OJ1339_F05.116, Os07g0625800 protein, Oryza sativa

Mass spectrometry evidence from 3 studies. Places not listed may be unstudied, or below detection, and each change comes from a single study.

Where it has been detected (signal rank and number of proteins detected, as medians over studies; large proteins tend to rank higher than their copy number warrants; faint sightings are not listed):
• seedling; no. 1000 of 4200 (1 study)
• leaf; no. 2400 of 7700 (2 studies, 510 to 4300)

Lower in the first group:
• leaves of two-week-old hydroponically grown rice plants; 150 mM NaCl (12 h) vs untreated: 3.5× (n=3)